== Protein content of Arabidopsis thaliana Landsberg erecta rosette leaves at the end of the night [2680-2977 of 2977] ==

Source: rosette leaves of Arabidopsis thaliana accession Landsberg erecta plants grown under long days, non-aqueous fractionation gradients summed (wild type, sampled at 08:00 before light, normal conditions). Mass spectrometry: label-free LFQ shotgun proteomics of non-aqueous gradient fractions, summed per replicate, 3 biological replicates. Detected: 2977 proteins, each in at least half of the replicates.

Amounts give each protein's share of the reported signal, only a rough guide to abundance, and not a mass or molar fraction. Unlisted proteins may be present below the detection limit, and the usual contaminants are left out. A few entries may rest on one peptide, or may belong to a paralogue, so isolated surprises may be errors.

TIF3C1 (Eukaryotic translation initiation factor 3 subunit C): 1.3 ppm; GLDH (L-galactono-1,4-lactone dehydrogenase, mitochondrial): 1.3 ppm; At3g03070 (NADH dehydrogenase [ubiquinone] iron-sulfur protein 6, mitochondrial): 1.3 ppm, found in 2 of 3; At5g06110 (DnaJ domain): 1.3 ppm, found in 2 of 3; EPSIN2 (Clathrin interactor EPSIN 2): 1.3 ppm; UGT72B1 (UDP-glycosyltransferase 72B1): 1.2 ppm, found in 2 of 3; PUX7 (Plant UBX domain-containing protein 7): 1.2 ppm, found in 2 of 3; At1g67950 (RNA-binding (RRM/RBD/RNP motifs) family protein): 1.2 ppm, found in 2 of 3; AIG2C (Protein AIG2 C): 1.2 ppm; SSL12 (Protein STRICTOSIDINE SYNTHASE-LIKE 12): 1.2 ppm; BG3 (Probable glucan endo-1,3-beta-glucosidase BG3): 1.2 ppm, found in 2 of 3; At1g21500 (unknown protein): 1.2 ppm, found in 2 of 3.
VPS9A (Vacuolar protein sorting-associated protein 9A): 1.2 ppm; At1g07310 (Calcium-dependent lipid-binding (CaLB domain) family protein): 1.2 ppm, found in 2 of 3; EXPA11 (Expansin-A11): 1.2 ppm, found in 2 of 3; PYD3 (Beta-ureidopropionase): 1.2 ppm; At5g07360 (Amidase family protein): 1.2 ppm; BAG4 (BAG family molecular chaperone regulator 4): 1.2 ppm, found in 2 of 3; At5g24710 (Transducin/WD40 repeat-like superfamily protein): 1.2 ppm; UGT71B2 (UDP-glycosyltransferase 71B2): 1.2 ppm; UGD4 (UDP-glucose 6-dehydrogenase 4): 1.2 ppm; At4g17470 (alpha/beta-Hydrolases superfamily protein): 1.2 ppm; PPCS1 (Phosphopantothenate--cysteine ligase 1): 1.2 ppm; CSU1 (E3 ubiquitin-protein ligase CSU1): 1.2 ppm, found in 2 of 3.
At1g64500 (Glutaredoxin family protein): 1.2 ppm, found in 2 of 3; ARA1 (L-arabinokinase): 1.2 ppm; CID4 (Polyadenylate-binding protein-interacting protein 4): 1.2 ppm; CSY2 (Citrate synthase 2, peroxisomal): 1.2 ppm; OXP1 (5-oxoprolinase 1): 1.2 ppm; GSTZ1 (Glutathione S-transferase Z1): 1.2 ppm; At4g29680 (Alkaline-phosphatase-like family protein): 1.2 ppm, found in 2 of 3; At5g14790 (ARM repeat superfamily protein): 1.1 ppm, found in 2 of 3; PUMP1 (Mitochondrial uncoupling protein 1): 1.1 ppm, found in 2 of 3; RAR1 (Cysteine and histidine-rich domain-containing protein RAR1): 1.1 ppm, found in 2 of 3; TIC32 (Short-chain dehydrogenase TIC 32, chloroplastic): 1.1 ppm, found in 2 of 3; MORF1 (Multiple organellar RNA editing factor 1, mitochondrial): 1.1 ppm, found in 2 of 3.
OSCA3.1 (Hyperosmolality-gated Ca2+ permeable channel 3.1): 1.1 ppm, found in 2 of 3; At1g50380 (Prolyl oligopeptidase family protein): 1.1 ppm, found in 2 of 3; RLK902 (Probable inactive receptor kinase RLK902): 1.1 ppm, found in 2 of 3; SOT12 (Cytosolic sulfotransferase 12): 1.1 ppm; OEP163 (Outer envelope pore protein 16-3, chloroplastic/mitochondrial): 1.1 ppm, found in 2 of 3; ARL8A (ADP-ribosylation factor-like protein 8a): 1.1 ppm; LACS3 (Long chain acyl-CoA synthetase 3): 1.1 ppm; At1g10310 (NADPH-dependent pterin aldehyde reductase): 1.1 ppm, found in 2 of 3; At3g45310 (Thiol protease aleurain-like): 1.1 ppm; GDPDL4 (Glycerophosphodiester phosphodiesterase GDPDL4): 1.1 ppm; OSB2 (Protein OSB2, chloroplastic): 1.1 ppm, found in 2 of 3; At2g29340 (Tropinone reductase homolog At2g29340): 1.1 ppm, found in 2 of 3.
PUX1 (Plant UBX domain-containing protein 1): 1.1 ppm; AHP5 (Histidine-containing phosphotransfer protein 5): 1.1 ppm, found in 2 of 3; FTSH4 (ATP-dependent zinc metalloprotease FTSH 4, mitochondrial): 1.1 ppm, found in 2 of 3; SEC23F (Protein transport protein SEC23 F): 1.1 ppm, found in 2 of 3; At1g78860 (EP1-like glycoprotein 4): 1.1 ppm, found in 2 of 3; MCCA (Methylcrotonoyl-CoA carboxylase subunit alpha, mitochondrial): 1.1 ppm, found in 2 of 3; UGT78D1 (Flavonol-3-O-rhamnosyltransferase): 1 ppm; At4g01870 (tolB protein-related): 1 ppm, found in 2 of 3; CARK1 (Receptor-like cytoplasmic kinase 1): 1 ppm; VPS60-1 (Vacuolar protein sorting-associated protein 60.1): 1 ppm, found in 2 of 3; At4g09750 (NAD(P)-binding Rossmann-fold superfamily protein): 1 ppm, found in 2 of 3; PFK1 (ATP-dependent 6-phosphofructokinase 1): 1 ppm.
BGLU8 (Beta-glucosidase 8): 1 ppm, found in 2 of 3; PIRL9 (Plant intracellular Ras-group-related LRR protein 9): 1 ppm, found in 2 of 3; BSK1 (Serine/threonine-protein kinase BSK1): 1 ppm, found in 2 of 3; ACC1 (Acetyl-CoA carboxylase 1): 1 ppm; FLA18 (Fasciclin-like arabinogalactan protein 18): 1 ppm, found in 2 of 3; At5g41050 (Pollen Ole e 1 allergen and extensin family protein): 1 ppm, found in 2 of 3; RBG6 (Small ribosomal subunit protein mS86): 1 ppm, found in 2 of 3; GLC (Acyltransferase GLAUCE): 1 ppm; EXPA1 (Expansin-A1): 1 ppm, found in 2 of 3; ACX4 (Acyl-coenzyme A oxidase 4, peroxisomal): 0.99 ppm; At5g48490 (Bifunctional inhibitor/lipid-transfer protein/seed storage 2S albumin superfamily protein): 0.99 ppm, found in 2 of 3; PRP40A (Pre-mRNA-processing protein 40A): 0.99 ppm, found in 2 of 3.
UXS4 (UDP-glucuronic acid decarboxylase 4): 0.98 ppm, found in 2 of 3; AT5G66860.1 (Ribosomal protein L25/Gln-tRNA synthetase, anti-codon-binding domain): 0.98 ppm, found in 2 of 3; PP2A3 (Serine/threonine-protein phosphatase PP2A-3 catalytic subunit): 0.98 ppm; MRF1 (MA3 DOMAIN-CONTAINING TRANSLATION REGULATORY FACTOR 1): 0.97 ppm, found in 2 of 3; DELTA-OAT (Ornithine aminotransferase, mitochondrial): 0.96 ppm; rpl22 (Large ribosomal subunit protein uL22c): 0.96 ppm, found in 2 of 3; MIRO1 (Mitochondrial Rho GTPase 1): 0.96 ppm, found in 2 of 3; TAF9 (Transcription initiation factor TFIID subunit 9): 0.95 ppm, found in 2 of 3; MSRB5 (Peptide methionine sulfoxide reductase B5): 0.95 ppm; SP1L3 (Protein SPIRAL1-like 3): 0.95 ppm, found in 2 of 3; At3g57790 (Pectin lyase-like superfamily protein): 0.95 ppm, found in 2 of 3; PLDGAMMA1 (Phospholipase D gamma 1): 0.94 ppm.
OEP64 (Outer envelope protein 64, chloroplastic): 0.94 ppm; IQD2 (Protein IQ-DOMAIN 2): 0.94 ppm; VSR1 (Vacuolar-sorting receptor 1): 0.94 ppm; At4g22360 (SWIB complex BAF60b domain-containing protein): 0.94 ppm, found in 2 of 3; At1g55450 (S-adenosyl-L-methionine-dependent methyltransferases superfamily protein): 0.92 ppm, found in 2 of 3; RABF1 (Ras-related protein RABF1): 0.92 ppm, found in 2 of 3; At3g53980 (Bifunctional inhibitor/lipid-transfer protein/seed storage 2S albumin superfamily protein): 0.92 ppm, found in 2 of 3; VPS33 (Vacuolar protein-sorting-associated protein 33 homolog): 0.92 ppm, found in 2 of 3; RKL1 (Probable inactive receptor kinase At1g48480): 0.91 ppm, found in 2 of 3; VPS39 (Vacuolar sorting protein 39): 0.9 ppm; At2g46140 (Desiccation-related protein At2g46140): 0.9 ppm, found in 2 of 3; PHB1 (Prohibitin-1, mitochondrial): 0.9 ppm.
At3g05760 (C2H2 and C2HC zinc fingers superfamily protein): 0.89 ppm, found in 2 of 3; ATTI1 (Defensin-like protein 195): 0.89 ppm, found in 2 of 3; CKS1 (Cyclin-dependent kinases regulatory subunit 1): 0.88 ppm; COX6A (Cytochrome c oxidase subunit 6a, mitochondrial): 0.88 ppm, found in 2 of 3; APG (GDSL esterase/lipase APG): 0.87 ppm; SCPL35 (Serine carboxypeptidase-like 35): 0.86 ppm, found in 2 of 3; EXO70A1 (Exocyst complex component EXO70A1): 0.86 ppm; At3g18790 (FUNCTIONS IN: molecular_function unknown): 0.86 ppm, found in 2 of 3; At5g01800 (saposin B domain-containing protein): 0.86 ppm, found in 2 of 3; GPP1 ((DL)-glycerol-3-phosphatase 1, mitochondrial): 0.84 ppm, found in 2 of 3; PLA2-ALPHA (Phospholipase A2-alpha): 0.83 ppm, found in 2 of 3; RPS29A (Small ribosomal subunit protein uS14z/uS14y/uS14x): 0.83 ppm, found in 2 of 3.
RLF (Cytochrome b5 domain-containing protein RLF): 0.82 ppm, found in 2 of 3; FPP6 (Filament-like plant protein 6): 0.82 ppm, found in 2 of 3; PAP17 (Purple acid phosphatase 17): 0.81 ppm, found in 2 of 3; MKK5 (Mitogen-activated protein kinase kinase 5): 0.81 ppm, found in 2 of 3; AGD12 (ADP-ribosylation factor GTPase-activating protein AGD12): 0.81 ppm, found in 2 of 3; ACA4 (Calcium-transporting ATPase 4, plasma membrane-type): 0.81 ppm; EULS3 (Ricin B-like lectin EULS3): 0.81 ppm, found in 2 of 3; NPSN12 (Novel plant SNARE 12): 0.8 ppm, found in 2 of 3; VEP1 (3-oxo-Delta(4,5)-steroid 5-beta-reductase): 0.8 ppm; TTL (Uric acid degradation bifunctional protein TTL): 0.8 ppm, found in 2 of 3; HGO (Homogentisate 1,2-dioxygenase): 0.79 ppm, found in 2 of 3; RH12 (DEAD-box ATP-dependent RNA helicase 12): 0.78 ppm.
LRR-RLK (Probable leucine-rich repeat receptor-like serine/threonine-protein kinase At3g14840): 0.78 ppm, found in 2 of 3; At4g10730 (Protein kinase superfamily protein): 0.77 ppm, found in 2 of 3; ALDH3F1 (Aldehyde dehydrogenase family 3 member F1): 0.76 ppm; At1g30470 (SIT4 phosphatase-associated family protein): 0.76 ppm, found in 2 of 3; PAHX (Phytanoyl-CoA dioxygenase): 0.76 ppm, found in 2 of 3; DGP3 (DAR GTPase 3, chloroplastic): 0.75 ppm, found in 2 of 3; PIP1-2 (Aquaporin PIP1-2): 0.75 ppm, found in 2 of 3; GSTT1 (Glutathione S-transferase T1): 0.74 ppm, found in 2 of 3; At3g52640/At3g52650 (Nicastrin): 0.74 ppm, found in 2 of 3; TOM20-2 (Mitochondrial import receptor subunit TOM20-2): 0.73 ppm, found in 2 of 3; At3g48460 (GDSL esterase/lipase At3g48460): 0.72 ppm; KIC (Calcium-binding protein KIC): 0.72 ppm, found in 2 of 3.
At3g19900 (unknown protein): 0.72 ppm, found in 2 of 3; At4g18970 (GDSL esterase/lipase At4g18970): 0.72 ppm, found in 2 of 3; AHA11 (ATPase 11, plasma membrane-type): 0.72 ppm; HIR1 (Hypersensitive-induced response protein 1): 0.71 ppm; YKT61 (VAMP-like protein YKT61): 0.7 ppm, found in 2 of 3; At3g47610 (transcription regulators): 0.7 ppm, found in 2 of 3; At4g30220 (Probable small nuclear ribonucleoprotein F): 0.7 ppm, found in 2 of 3; SEC24A (Protein transport protein SEC24 A): 0.69 ppm, found in 2 of 3; PXM16 (Insulin-degrading enzyme-like 1, peroxisomal): 0.68 ppm, found in 2 of 3; SDH6 (Succinate dehydrogenase subunit 6, mitochondrial): 0.68 ppm, found in 2 of 3; CLPX2 (CLP protease regulatory subunit CLPX2, mitochondrial): 0.68 ppm, found in 2 of 3; FTIP4 (FT-interacting protein 4): 0.67 ppm, found in 2 of 3.
GALAK (Galacturonokinase): 0.67 ppm, found in 2 of 3; At1g02080 (transcription regulators): 0.66 ppm, found in 2 of 3; CINV1 (Alkaline/neutral invertase CINV1): 0.66 ppm, found in 2 of 3; At5g64180 (unknown protein): 0.66 ppm, found in 2 of 3; GLL22 (GDSL esterase/lipase 22): 0.66 ppm, found in 2 of 3; PEX5 (Peroxisome biogenesis protein 5): 0.66 ppm, found in 2 of 3; GIF2 (GRF1-interacting factor 2): 0.64 ppm, found in 2 of 3; CYP18-1 (Peptidyl-prolyl cis-trans isomerase CYP18-1): 0.64 ppm, found in 2 of 3; NUP50B (Nuclear pore complex protein NUP50B): 0.64 ppm, found in 2 of 3; AE7 (Protein AE7): 0.64 ppm, found in 2 of 3; SR1IP1 (BTB/POZ domain-containing protein SR1IP1): 0.64 ppm, found in 2 of 3; FLOT2 (Flotillin-like protein 2): 0.63 ppm, found in 2 of 3.
At1g05320 (FUNCTIONS IN: molecular_function unknown): 0.63 ppm, found in 2 of 3; At1g09150 (pseudouridine synthase and archaeosine transglycosylase (PUA) domain-containing protein): 0.63 ppm, found in 2 of 3; PPD7 (PsbP domain-containing protein 7, chloroplastic): 0.63 ppm, found in 2 of 3; FIM5 (Fimbrin-5): 0.63 ppm, found in 2 of 3; RABG3B (Ras-related protein RABG3b): 0.63 ppm; DDL (FHA domain-containing protein DDL): 0.62 ppm, found in 2 of 3; At1g01630 (Sec14p-like phosphatidylinositol transfer family protein): 0.62 ppm, found in 2 of 3; PBL17 (Probable serine/threonine-protein kinase PBL17): 0.62 ppm, found in 2 of 3; At3g14920 (Peptide-N4-(N-acetyl-beta-glucosaminyl)asparagine amidase A protein): 0.61 ppm; ENDO4 (Endonuclease 4): 0.61 ppm; FLZ6 (FCS-Like Zinc finger 6): 0.6 ppm, found in 2 of 3; At2g20920 (Protein of unknown function (DUF3353)): 0.6 ppm, found in 2 of 3.
GSNAP (Gamma-soluble NSF attachment protein): 0.59 ppm; VDAC4 (Mitochondrial outer membrane protein porin 4): 0.59 ppm, found in 2 of 3; At3g58470 (nucleic acid binding): 0.59 ppm, found in 2 of 3; At1g79260 (Peroxynitrite isomerase Rv2717c): 0.58 ppm, found in 2 of 3; SCPL50 (Serine carboxypeptidase-like 50): 0.58 ppm, found in 2 of 3; PVA12 (Vesicle-associated protein 1-2): 0.58 ppm, found in 2 of 3; SCPL24 (Serine carboxypeptidase 24): 0.57 ppm, found in 2 of 3; HAG2 (Histone acetyltransferase type B catalytic subunit): 0.56 ppm, found in 2 of 3; HIPL1 (HIPL1 protein): 0.56 ppm; At1g04350 (1-aminocyclopropane-1-carboxylate oxidase homolog 6): 0.55 ppm, found in 2 of 3; SR (Serine racemase): 0.55 ppm; At4g16580 (Probable protein phosphatase 2C 55): 0.55 ppm, found in 2 of 3.
At3g21215 (RNA-binding (RRM/RBD/RNP motifs) family protein): 0.54 ppm, found in 2 of 3; ECHIA (Probable enoyl-CoA hydratase 1, peroxisomal): 0.54 ppm, found in 2 of 3; PGIP2 (Polygalacturonase inhibitor 2): 0.54 ppm; CSI1 (Protein CELLULOSE SYNTHASE INTERACTIVE 1): 0.53 ppm, found in 2 of 3; At2g33840 (Tyrosine--tRNA ligase 1, cytoplasmic): 0.52 ppm, found in 2 of 3; CSD3 (Superoxide dismutase [Cu-Zn] 3): 0.52 ppm, found in 2 of 3; At1g48110 (evolutionarily conserved C-terminal region 7): 0.51 ppm, found in 2 of 3; SBT2.6 (Subtilisin-like protease SBT2.6): 0.51 ppm, found in 2 of 3; PPOX2 (Protoporphyrinogen oxidase 2, chloroplastic/mitochondrial): 0.49 ppm, found in 2 of 3; TON1A (Protein TONNEAU 1a): 0.49 ppm; AAE13 (Malonate--CoA ligase): 0.49 ppm, found in 2 of 3; At5g24760 (Alcohol dehydrogenase-like 6): 0.49 ppm, found in 2 of 3.
UBP1B (Oligouridylate-binding protein 1B): 0.49 ppm, found in 2 of 3; At1g11480 (eukaryotic translation initiation factor-related): 0.48 ppm, found in 2 of 3; At2g17695 (UPF0548 protein At2g17695): 0.48 ppm, found in 2 of 3; LECRK41 (L-type lectin-domain containing receptor kinase IV.1): 0.47 ppm, found in 2 of 3; HXK1 (Hexokinase-1): 0.47 ppm, found in 2 of 3; At3g63260 (Protein kinase superfamily protein): 0.47 ppm; CSN1 (COP9 signalosome complex subunit 1): 0.46 ppm, found in 2 of 3; CPK3 (Calcium-dependent protein kinase 3): 0.46 ppm, found in 2 of 3; DRG1 (Developmentally-regulated G-protein 1): 0.45 ppm; MBD11 (Methyl-CpG-binding domain-containing protein 11): 0.45 ppm, found in 2 of 3; XI-K (Myosin-17): 0.44 ppm, found in 2 of 3; At1g69340 (appr-1-p processing enzyme family protein): 0.44 ppm, found in 2 of 3.
THA2 (Probable low-specificity L-threonine aldolase 2): 0.43 ppm; NFD3 (Small ribosomal subunit protein uS11m): 0.43 ppm, found in 2 of 3; NAGLU (Alpha-N-acetylglucosaminidase): 0.42 ppm, found in 2 of 3; PVA41 (Vesicle-associated protein 4-1): 0.41 ppm, found in 2 of 3; At1g06060 (LisH and RanBPM domains containing protein): 0.41 ppm, found in 2 of 3; KEU (SNARE-interacting protein KEULE): 0.41 ppm, found in 2 of 3; AT4G22710.1 (cytochrome P450, family 706, subfamily A, polypeptide 2): 0.41 ppm, found in 2 of 3; BETAA-AD (Beta-adaptin-like protein A): 0.4 ppm, found in 2 of 3; At4g13730 (Ypt/Rab-GAP domain of gyp1p superfamily protein): 0.4 ppm, found in 2 of 3; At1g76160 (SKU5 similar 5): 0.4 ppm, found in 2 of 3; At2g31490 (unknown protein): 0.4 ppm, found in 2 of 3; ABCC14 (ABC transporter C family member 14): 0.4 ppm, found in 2 of 3.
GPX5 (Probable glutathione peroxidase 5): 0.4 ppm, found in 2 of 3; At1g13730 (Nuclear transport factor 2 (NTF2) family protein with RNA binding (RRM-RBD-RNP motifs) domain): 0.4 ppm, found in 2 of 3; At1g60070 (AP-1 complex subunit gamma-2): 0.39 ppm, found in 2 of 3; At2g39270 (Probable adenylate kinase 6, chloroplastic): 0.38 ppm, found in 2 of 3; LARP1C (La-related protein 1C): 0.38 ppm, found in 2 of 3; AHA2 (ATPase 2, plasma membrane-type): 0.38 ppm, found in 2 of 3; KLCR3 (Protein KINESIN LIGHT CHAIN-RELATED 3): 0.37 ppm, found in 2 of 3; At2g27360 (GDSL esterase/lipase At2g27360): 0.37 ppm, found in 2 of 3; At3g50520 (Phosphoglycerate mutase-like protein 4): 0.37 ppm, found in 2 of 3; At3g02510 (Regulator of chromosome condensation (RCC1) family protein): 0.37 ppm, found in 2 of 3; PER67 (Peroxidase 67): 0.37 ppm, found in 2 of 3; At4g18030 (Probable methyltransferase PMT14): 0.36 ppm, found in 2 of 3.
KDSB (3-deoxy-manno-octulosonate cytidylyltransferase, mitochondrial): 0.36 ppm, found in 2 of 3; PP2AA3 (Serine/threonine-protein phosphatase 2A 65 kDa regulatory subunit A gamma isoform): 0.36 ppm, found in 2 of 3; GGP3 (Gamma-glutamyl peptidase 3): 0.35 ppm, found in 2 of 3; MCCB (Methylcrotonoyl-CoA carboxylase beta chain, mitochondrial): 0.35 ppm, found in 2 of 3; At1g33600 (Leucine-rich repeat (LRR) family protein): 0.35 ppm, found in 2 of 3; At1g56700 (Peptidase C15, pyroglutamyl peptidase I-like): 0.34 ppm, found in 2 of 3; At5g51830 (Probable fructokinase-7): 0.34 ppm, found in 2 of 3; PP7 (Serine/threonine-protein phosphatase 7): 0.34 ppm; At5g04520 (Protein of unknown function DUF455): 0.33 ppm, found in 2 of 3; FPS1 (Farnesyl pyrophosphate synthase 1, mitochondrial): 0.32 ppm, found in 2 of 3; SNF4 (Sucrose nonfermenting 4-like protein): 0.32 ppm, found in 2 of 3; At4g25680 (PPPDE putative thiol peptidase family protein): 0.32 ppm, found in 2 of 3.
MTV1 (Protein MODIFIED TRANSPORT TO THE VACUOLE 1): 0.32 ppm, found in 2 of 3; LSM1B (Sm-like protein LSM1B): 0.31 ppm, found in 2 of 3; GRXC1 (Glutaredoxin-C1): 0.31 ppm, found in 2 of 3; At1g28580 (GDSL esterase/lipase At1g28580): 0.3 ppm; MPK5 (Mitogen-activated protein kinase 5): 0.29 ppm, found in 2 of 3; CSE (Caffeoylshikimate esterase): 0.29 ppm, found in 2 of 3; At5g66290 (unknown protein): 0.29 ppm, found in 2 of 3; HINT4 (Bifunctional adenosine 5'-phosphosulfate phosphorylase/adenylylsulfatase HINT4): 0.28 ppm, found in 2 of 3; PER31 (Peroxidase 31): 0.28 ppm, found in 2 of 3; At5g15610 (Proteasome component (PCI) domain protein): 0.27 ppm; CAS1 (Cycloartenol synthase): 0.27 ppm, found in 2 of 3; At1g19000 (Homeodomain-like superfamily protein): 0.27 ppm, found in 2 of 3.
GSTU18 (Glutathione S-transferase U18): 0.27 ppm, found in 2 of 3; CB5-A (Cytochrome b5 isoform A): 0.27 ppm, found in 2 of 3; RICE2 (Protein RISC-INTERACTING CLEARING 3'-5' EXORIBONUCLEASE 2): 0.26 ppm, found in 2 of 3; SEC10a (Exocyst complex component SEC10a): 0.26 ppm, found in 2 of 3; MOR1 (Protein MOR1): 0.26 ppm, found in 2 of 3; GLCAK1 (Glucuronokinase 1): 0.26 ppm, found in 2 of 3; At1g18060 (unknown protein): 0.26 ppm, found in 2 of 3; At4g24350 (Phosphorylase superfamily protein): 0.25 ppm, found in 2 of 3; CRK18 (Cysteine-rich receptor-like protein kinase 18): 0.24 ppm, found in 2 of 3; At3g07090 (PPPDE putative thiol peptidase family protein): 0.24 ppm, found in 2 of 3; At3g54440 (glycoside hydrolase family 2 protein): 0.23 ppm, found in 2 of 3; DABB1 (Stress-response A/B barrel domain-containing protein DABB1): 0.23 ppm, found in 2 of 3.
At3g55430 (O-Glycosyl hydrolases family 17 protein): 0.23 ppm, found in 2 of 3; At3g29130 (KxDL motif protein): 0.22 ppm, found in 2 of 3; At5g16590 (Probable inactive receptor kinase At5g16590): 0.22 ppm, found in 2 of 3; SCPL10 (Serine carboxypeptidase-like 10): 0.22 ppm, found in 2 of 3; DJ1D (Protein DJ-1 homolog D): 0.22 ppm, found in 2 of 3; AGP31 (Non-classical arabinogalactan protein 31): 0.21 ppm, found in 2 of 3; At3g13990 (Kinase-related protein of unknown function (DUF1296)): 0.21 ppm, found in 2 of 3; MT3 (Metallothionein-like protein 3): 0.2 ppm, found in 2 of 3; At4g24730 (Manganese-dependent ADP-ribose/CDP-alcohol diphosphatase): 0.2 ppm, found in 2 of 3; At5g49555 (FAD/NAD(P)-binding oxidoreductase family protein): 0.19 ppm, found in 2 of 3; ATTI2 (Defensin-like protein 193): 0.19 ppm, found in 2 of 3; At2g22400 (S-adenosyl-L-methionine-dependent methyltransferases superfamily protein): 0.18 ppm, found in 2 of 3.
At2g42710 (Ribosomal protein L1p/L10e family): 0.18 ppm, found in 2 of 3; At3g62240 (RING/U-box superfamily protein): 0.17 ppm, found in 2 of 3; TOM20-3 (Mitochondrial import receptor subunit TOM20-3): 0.17 ppm, found in 2 of 3; At3g45740 (hydrolase family protein / HAD-superfamily protein): 0.16 ppm, found in 2 of 3; HSFA1D (Heat stress transcription factor A-1d): 0.16 ppm, found in 2 of 3; CCaP1 (Cytosolic calcium-binding protein 1): 0.16 ppm, found in 2 of 3; MSBP1 (Membrane steroid-binding protein 1): 0.16 ppm, found in 2 of 3; At2g32160 (S-adenosyl-L-methionine-dependent methyltransferases superfamily protein): 0.16 ppm, found in 2 of 3; JAL23 (Jacalin-related lectin 23): 0.15 ppm, found in 2 of 3; PDC2 (Pyruvate decarboxylase 2): 0.14 ppm, found in 2 of 3; UXS5 (UDP-glucuronic acid decarboxylase 5): 0.14 ppm, found in 2 of 3; G6PD6 (Glucose-6-phosphate 1-dehydrogenase 6, cytoplasmic): 0.14 ppm, found in 2 of 3.
RPL18AC (Large ribosomal subunit protein eL20x): 0.13 ppm, found in 2 of 3; CYP40 (Peptidyl-prolyl cis-trans isomerase CYP40): 0.12 ppm, found in 2 of 3; At3g30841 (Cofactor-independent phosphoglycerate mutase): 0.12 ppm, found in 2 of 3; PAE5 (Pectin acetylesterase 5): 0.12 ppm, found in 2 of 3; At3g23310 (AGC (cAMP-dependent, cGMP-dependent and protein kinase C) kinase family protein): 0.11 ppm, found in 2 of 3; MSRA3 (Peptide methionine sulfoxide reductase A3): 0.11 ppm, found in 2 of 3; At5g04885 (Glycosyl hydrolase family protein): 0.11 ppm, found in 2 of 3; CID7 (Polyadenylate-binding protein-interacting protein 7): 0.11 ppm, found in 2 of 3; At3g18230 (Octicosapeptide/Phox/Bem1p family protein): 0.1 ppm, found in 2 of 3; APY2 (Apyrase 2): 0.092 ppm, found in 2 of 3.